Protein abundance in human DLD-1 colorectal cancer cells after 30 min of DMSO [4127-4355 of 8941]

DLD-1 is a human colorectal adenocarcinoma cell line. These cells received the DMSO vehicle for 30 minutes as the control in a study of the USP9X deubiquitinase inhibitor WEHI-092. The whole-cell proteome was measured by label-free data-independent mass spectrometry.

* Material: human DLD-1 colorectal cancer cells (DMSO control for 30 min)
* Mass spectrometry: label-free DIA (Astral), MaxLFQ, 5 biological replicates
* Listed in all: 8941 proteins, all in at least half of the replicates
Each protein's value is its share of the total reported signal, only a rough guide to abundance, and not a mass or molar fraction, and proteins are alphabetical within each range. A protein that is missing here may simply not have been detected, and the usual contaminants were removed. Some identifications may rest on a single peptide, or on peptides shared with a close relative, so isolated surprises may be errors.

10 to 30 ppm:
Bile salt export pump (ABCB11) [O95342]; Phosphatidylserine lipase ABHD16A (ABHD16A) [O95870]; Disintegrin and metalloproteinase domain-containing protein 9 (ADAM9) [Q13443]; ATPase family gene 2 protein homolog B (AFG2B) [Q9BVQ7]; A-kinase anchor protein 1, mitochondrial (AKAP1) [Q92667]; Dolichyl pyrophosphate Man9GlcNAc2 alpha-1,3-glucosyltransferase (ALG6) [Q9Y672]; N-acetylglucosamine-6-phosphate deacetylase (AMDHD2) [Q9Y303]; Anaphase-promoting complex subunit 10 (ANAPC10) [Q9UM13]; Anaphase-promoting complex subunit 4 (ANAPC4) [Q9UJX5]; ADP-ribosylation factor GTPase-activating protein 3 (ARFGAP3) [Q9NP61]; Rho guanine nucleotide exchange factor 18 (ARHGEF18) [Q6ZSZ5]; Rho guanine nucleotide exchange factor 6 (ARHGEF6) [Q15052]; Cyclic AMP-dependent transcription factor ATF-6 beta (ATF6B) [Q99941]; V-type proton ATPase 116 kDa subunit a 1 (ATP6V0A1) [Q93050]; ATP synthase mitochondrial F1 complex assembly factor 1 (ATPAF1) [Q5TC12]; All-trans retinoic acid-induced differentiation factor (ATRAID) [Q6UW56]; Methylglutaconyl-CoA hydratase, mitochondrial (AUH) [Q13825]; BRISC and BRCA1-A complex member 1 (BABAM1) [Q9NWV8]; Breakpoint cluster region protein (BCR) [P11274]; BolA-like protein 3 (BOLA3) [Q53S33]; Nucleosome-remodeling factor subunit BPTF (BPTF) [Q12830]; B box and SPRY domain-containing protein (BSPRY) [Q5W0U4]; TATA-binding protein-associated factor 172 (BTAF1) [O14981]; Cell adhesion molecule 1 (CADM1) [Q9BY67].
Caspase-4 (CASP4) [P49662]; E3 ubiquitin-protein ligase CBL (CBL) [P22681]; Carbonyl reductase [NADPH] 3 (CBR3) [O75828]; Chromobox protein homolog 8 (CBX8) [Q9HC52]; Coiled-coil domain-containing protein 25 (CCDC25) [Q86WR0]; Cyclin-L1 (CCNL1) [Q9UK58]; Cytidine deaminase (CDA) [P32320]; Serine/threonine-protein kinase MRCK alpha (CDC42BPA) [Q5VT25]; Cyclin-dependent kinase 2-associated protein 1 (CDK2AP1) [O14519]; Cyclin-dependent kinase 5 (CDK5) [Q00535]; Dual specificity protein kinase CLK3 (CLK3) [P49761]; Conserved oligomeric Golgi complex subunit 4 (COG4) [Q9H9E3]; Cleavage and polyadenylation specificity factor subunit 4 (CPSF4) [O95639]; Cysteine-rich PDZ-binding protein (CRIPT) [Q9P021]; Pro-cathepsin H (CTSH) [P09668]; Cysteine-rich and transmembrane domain-containing protein 1 (CYSTM1) [Q9H1C7]; ATP-dependent DNA helicase DDX31 (DDX31) [Q9H8H2]; Diacylglycerol O-acyltransferase 1 (DGAT1) [O75907]; DNA methyltransferase 1-associated protein 1 (DMAP1) [Q9NPF5]; Diphthine methyl ester synthase (DPH5) [Q9H2P9]; tRNA-dihydrouridine(47) synthase [NAD(P)(+)]-like (DUS3L) [Q96G46]; Egl nine homolog 1 (EGLN1) [Q9GZT9]; eIF-2-alpha kinase GCN2 (EIF2AK4) [Q9P2K8]; Eukaryotic translation initiation factor 4E-binding protein 2 (EIF4EBP2) [Q13542].
Mitochondrial enolase superfamily member 1 (ENOSF1) [Q7L5Y1]; Receptor tyrosine-protein kinase erbB-2 (ERBB2) [P04626]; General transcription and DNA repair factor IIH helicase/translocase subunit XPB (ERCC3) [P19447]; Endoplasmic reticulum-Golgi intermediate compartment protein 1 (ERGIC1) [Q969X5]; Glutamate-rich protein 5 (ERICH5) [Q6P6B1]; Soluble lamin-associated protein of 75 kDa (FAM169A) [Q9Y6X4]; Four and a half LIM domains protein 3 (FHL3) [Q13643]; Acidic fibroblast growth factor intracellular-binding protein (FIBP) [O43427]; Protein furry homolog-like (FRYL) [O94915]; Tissue alpha-L-fucosidase (FUCA1) [P04066]; Galactose-1-phosphate uridylyltransferase (GALT) [P07902]; Glutamyl-tRNA(Gln) amidotransferase subunit B, mitochondrial (GATB) [O75879]; Guanylate-binding protein 1 (GBP1) [P32455]; Geranylgeranyl pyrophosphate synthase (GGPS1) [O95749]; G patch domain-containing protein 8 (GPATCH8) [Q9UKJ3]; Gephyrin (GPHN) [Q9NQX3]; Histone deacetylase 4 (HDAC4) [P56524]; Protein deacetylase HDAC6 (HDAC6) [Q9UBN7]; Guanosine-3',5'-bis(diphosphate) 3'-pyrophosphohydrolase MESH1 (HDDC3) [Q8N4P3]; Probable E3 ubiquitin-protein ligase HERC4 (HERC4) [Q5GLZ8]; Homocysteine-responsive endoplasmic reticulum-resident ubiquitin-like domain member 1 protein (HERPUD1) [Q15011]; Helicase-like transcription factor (HLTF) [Q14527]; DNA-binding protein inhibitor ID-2 (ID2) [Q02363]; Integrin alpha-5 (ITGA5) [P08648].
Uncharacterized protein KIAA0930 (KIAA0930) [Q6ICG6]; Uncharacterized protein KIAA1143 (KIAA1143) [Q96AT1]; Kinesin-like protein KIF20A (KIF20A) [O95235]; Kinesin-like protein KIF21A (KIF21A) [Q7Z4S6]; Krueppel-like factor 12 (KLF12) [Q9Y4X4]; Kelch domain-containing protein 4 (KLHDC4) [Q8TBB5]; Dolichyl-diphosphooligosaccharide--protein glycosyltransferase subunit KCP2 (KRTCAP2) [Q8N6L1]; Protein KTI12 homolog (KTI12) [Q96EK9]; VIP36-like protein (LMAN2L) [Q9H0V9]; Lipopolysaccharide-responsive and beige-like anchor protein (LRBA) [P50851]; Leucine-rich repeat and WD repeat-containing protein 1 (LRWD1) [Q9UFC0]; Alpha-mannosidase 2x (MAN2A2) [P49641]; Mitogen-activated protein kinase kinase kinase kinase 5 (MAP4K5) [Q9Y4K4]; MAP/microtubule affinity-regulating kinase 3 (MARK3) [P27448]; Methionine--tRNA ligase, mitochondrial (MARS2) [Q96GW9]; Enoyl-[acyl-carrier-protein] reductase, mitochondrial (MECR) [Q9BV79]; Mediator of RNA polymerase II transcription subunit 1 (MED1) [Q15648]; Mediator of RNA polymerase II transcription subunit 11 (MED11) [Q9P086]; Mediator of RNA polymerase II transcription subunit 14 (MED14) [O60244]; Mediator of RNA polymerase II transcription subunit 9 (MED9) [Q9NWA0]; 7SK snRNA methylphosphate capping enzyme (MEPCE) [Q7L2J0]; rRNA N(6)-adenosine-methyltransferase METTL5 (METTL5) [Q9NRN9]; Major facilitator superfamily domain-containing protein 10 (MFSD10) [Q14728]; Max-like protein X (MLX) [Q9UH92].
rRNA methyltransferase 3, mitochondrial (MRM3) [Q9HC36]; Large ribosomal subunit protein mL55 (MRPL55) [Q7Z7F7]; Cytochrome c oxidase subunit 1 (MT-CO1) [P00395]; Mitochondrial amidoxime reducing component 2 (MTARC2) [Q969Z3]; Methionine synthase (MTR) [Q99707]; Mitochondrial transcription rescue factor 1 (MTRES1) [Q9P0P8]; N-alpha-acetyltransferase 35, NatC auxiliary subunit (NAA35) [Q5VZE5]; N-alpha-acetyltransferase 38, NatC auxiliary subunit (NAA38) [Q9BRA0]; Nucleus accumbens-associated protein 1 (NACC1) [Q96RE7]; NAD kinase 2, mitochondrial (NADK2) [Q4G0N4]; Glutamine-dependent NAD(+) synthetase (NADSYN1) [Q6IA69]; Condensin-2 complex subunit G2 (NCAPG2) [Q86XI2]; Nucleoporin NDC1 (NDC1) [Q9BTX1]; Complex I intermediate-associated protein 30, mitochondrial (NDUFAF1) [Q9Y375]; NADH dehydrogenase [ubiquinone] 1 beta subcomplex subunit 5, mitochondrial (NDUFB5) [O43674]; Nitric oxide-associated protein 1 (NOA1) [Q8NC60]; Ribosome biogenesis protein NOP53 (NOP53) [Q9NZM5]; Kinetochore-associated protein NSL1 homolog (NSL1) [Q96IY1]; Non-structural maintenance of chromosomes element 3 homolog (NSMCE3) [Q96MG7]; 28S rRNA (cytosine-C(5))-methyltransferase (NSUN5) [Q96P11]; tRNA (cytosine(72)-C(5))-methyltransferase NSUN6 (NSUN6) [Q8TEA1]; Nucleolar and spindle-associated protein 1 (NUSAP1) [Q9BXS6]; 2'-5'-oligoadenylate synthase 3 (OAS3) [Q9Y6K5]; Protein odr-4 homolog (ODR4) [Q5SWX8].
Oxysterol-binding protein-related protein 11 (OSBPL11) [Q9BXB4]; Pannexin-1 (PANX1) [Q96RD7]; Poly(A) polymerase gamma (PAPOLG) [Q9BWT3]; PDZ and LIM domain protein 2 (PDLIM2) [Q96JY6]; Phosphatidylinositol 4-kinase alpha (PI4KA) [P42356]; Phosphatidylserine decarboxylase proenzyme, mitochondrial (PISD) [Q9UG56]; Putative phospholipase B-like 2 (PLBD2) [Q8NHP8]; Pleckstrin homology domain-containing family A member 2 (PLEKHA2) [Q9HB19]; Pleckstrin homology domain-containing family A member 7 (PLEKHA7) [Q6IQ23]; Procollagen-lysine,2-oxoglutarate 5-dioxygenase 2 (PLOD2) [O00469]; DNA polymerase beta (POLB) [P06746]; DNA-directed RNA polymerases I, II, and III subunit RPABC4 (POLR2K) [P53803]; Ribonuclease P/MRP protein subunit POP5 (POP5) [Q969H6]; E3 ubiquitin-protein ligase PPP1R11 (PPP1R11) [O60927]; Protein phosphatase 1 regulatory subunit 37 (PPP1R37) [O75864]; DNA primase large subunit (PRIM2) [P49643]; 5'-AMP-activated protein kinase subunit gamma-1 (PRKAG1) [P54619]; Prosaposin (PSAP) [P07602]; Presenilin-1 (PSEN1) [P49768]; Glutamyl-tRNA(Gln) amidotransferase subunit A, mitochondrial (QRSL1) [Q9H0R6]; Ras-related protein Rab-23 (RAB23) [Q9ULC3]; Ras-related protein Rab-33B (RAB33B) [Q9H082]; Ras-related protein Rab-6C (RAB6C) [Q9H0N0]; Prenylated Rab acceptor protein 1 (RABAC1) [Q9UI14].
RalA-binding protein 1 (RALBP1) [Q15311]; Putative RNA-binding protein 15B (RBM15B) [Q8NDT2]; Probable RNA-binding protein 19 (RBM19) [Q9Y4C8]; RNA-binding protein 33 (RBM33) [Q96EV2]; Regulator of microtubule dynamics protein 1 (RMDN1) [Q96DB5]; RecQ-mediated genome instability protein 2 (RMI2) [Q96E14]; E3 ubiquitin-protein ligase RNF181 (RNF181) [Q9P0P0]; E3 ubiquitin-protein ligase RNF220 (RNF220) [Q5VTB9]; RING-box protein 2 (RNF7) [Q9UBF6]; Ribonuclease P protein subunit p21 (RPP21) [Q9H633]; Ribonucleoside-diphosphate reductase subunit M2 B (RRM2B) [Q7LG56]; Ribosomal RNA processing protein 36 homolog (RRP36) [Q96EU6]; Retinoic acid receptor RXR-beta (RXRB) [P28702]; Serine--tRNA ligase, mitochondrial (SARS2) [Q9NP81]; Succinate dehydrogenase [ubiquinone] cytochrome b small subunit, mitochondrial (SDHD) [O14521]; Serpin B8 (SERPINB8) [P50452]; Splicing factor, suppressor of white-apricot homolog (SFSWAP) [Q12872]; Homeobox protein SIX5 (SIX5) [Q8N196]; Solute carrier family 35 member B1 (SLC35B1) [P78383]; Zinc transporter ZIP1 (SLC39A1) [Q9NY26]; Anion exchange protein 2 (SLC4A2) [P04920]; Pre-mRNA-splicing factor SLU7 (SLU7) [O95391]; Essential MCU regulator, mitochondrial (SMDT1) [Q9H4I9]; Sphingomyelin phosphodiesterase 2 (SMPD2) [O60906].
Cytospin-A (SPECC1L) [Q69YQ0]; Maspardin (SPG21) [Q9NZD8]; StAR-related lipid transfer protein 4 (STARD4) [Q96DR4]; Striatin-interacting protein 1 (STRIP1) [Q5VSL9]; Syntaxin-8 (STX8) [Q9UNK0]; Syntaxin-binding protein 6 (STXBP6) [Q8NFX7]; Sulfotransferase 1A1 (SULT1A1) [P50225]; Transcription initiation factor TFIID subunit 6 (TAF6) [P49848]; Phosphatidate cytidylyltransferase, mitochondrial (TAMM41) [Q96BW9]; Tapasin (TAPBP) [O15533]; Serine/threonine-protein kinase TBK1 (TBK1) [Q9UHD2]; T-complex protein 11-like protein 2 (TCP11L2) [Q8N4U5]; Telomere length regulation protein TEL2 homolog (TELO2) [Q9Y4R8]; Teneurin-3 (TENM3) [Q9P273]; Transcription factor AP-4 (TFAP4) [Q01664]; Dimethyladenosine transferase 1, mitochondrial (TFB1M) [Q8WVM0]; Trans-Golgi network integral membrane protein 2 (TGOLN2) [O43493]; Probable tRNA(His) guanylyltransferase (THG1L) [Q9NWX6]; Mitochondrial import inner membrane translocase subunit Tim21 (TIMM21) [Q9BVV7]; Tight junction protein ZO-3 (TJP3) [O95049]; Bax inhibitor 1 (TMBIM6) [P55061]; Transmembrane emp24 domain-containing protein 3 (TMED3) [Q9Y3Q3]; Transmembrane protein 243 (TMEM243) [Q9BU79]; Transmembrane protein 263 (TMEM263) [Q8WUH6].
Trimeric intracellular cation channel type B (TMEM38B) [Q9NVV0]; Transmembrane protein 59 (TMEM59) [Q9BXS4]; Transmembrane and ubiquitin-like domain-containing protein 1 (TMUB1) [Q9BVT8]; Transmembrane and ubiquitin-like domain-containing protein 2 (TMUB2) [Q71RG4]; Trinucleotide repeat-containing gene 6A protein (TNRC6A) [Q8NDV7]; Torsin-1B (TOR1B) [O14657]; Torsin-2A (TOR2A) [Q5JU69]; Tumor protein p63-regulated gene 1-like protein (TPRG1L) [Q5T0D9]; TSC22 domain family protein 4 (TSC22D4) [Q9Y3Q8]; tRNA-splicing endonuclease subunit Sen34 (TSEN34) [Q9BSV6]; Tetratricopeptide repeat protein 27 (TTC27) [Q6P3X3]; Golgi apparatus membrane protein TVP23 homolog B (TVP23B) [Q9NYZ1]; Non-receptor tyrosine-protein kinase TYK2 (TYK2) [P29597]; Ubiquitin carboxyl-terminal hydrolase 24 (USP24) [Q9UPU5]; Ubiquitin carboxyl-terminal hydrolase 36 (USP36) [Q9P275]; USP6 N-terminal-like protein (USP6NL) [Q92738]; UDP-glucuronic acid decarboxylase 1 (UXS1) [Q8NBZ7]; Vacuolar protein sorting-associated protein 11 homolog (VPS11) [Q9H270]; Vacuolar protein sorting-associated protein 37A (VPS37A) [Q8NEZ2]; Vacuolar protein sorting-associated protein 72 homolog (VPS72) [Q15906]; Serine/threonine-protein kinase VRK2 (VRK2) [Q86Y07]; Actin-binding protein WASF1 (WASF1) [Q92558]; WW domain-binding protein 4 (WBP4) [O75554]; WW domain-containing oxidoreductase (WWOX) [Q9NZC7].
DNA repair protein complementing XP-C cells (XPC) [Q01831]; DNA repair protein XRCC4 (XRCC4) [Q13426]; YEATS domain-containing protein 4 (YEATS4) [O95619]; YTH domain-containing family protein 1 (YTHDF1) [Q9BYJ9]; Zinc finger and BTB domain-containing protein 7A (ZBTB7A) [O95365]; Zinc finger CCCH domain-containing protein 7B (ZC3H7B) [Q9UGR2]; Zinc finger C3HC-type protein 1 (ZC3HC1) [Q86WB0]; Abscission/NoCut checkpoint regulator (ZFYVE19) [Q96K21]; Zinc finger MYM-type protein 3 (ZMYM3) [Q14202]; Zinc finger protein 330 (ZNF330) [Q9Y3S2]; E3 SUMO-protein ligase ZNF451 (ZNF451) [Q9Y4E5]; E3 ubiquitin-protein ligase ZNF598 (ZNF598) [Q86UK7]; Zinc finger HIT domain-containing protein 2 (ZNHIT2) [Q9UHR6].